rdi-1 Rho-gdp dissociation inhibitor, Neurospora crassa

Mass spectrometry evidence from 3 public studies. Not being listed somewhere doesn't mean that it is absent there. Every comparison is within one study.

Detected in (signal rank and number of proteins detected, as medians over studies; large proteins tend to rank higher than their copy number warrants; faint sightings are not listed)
mycelium [no. 480 of 3600 (1 study)]
conidia [no. 500 of 3600 (1 study)]
cultured cells [no. 480 of 3200 (2 studies, 420 to 540)]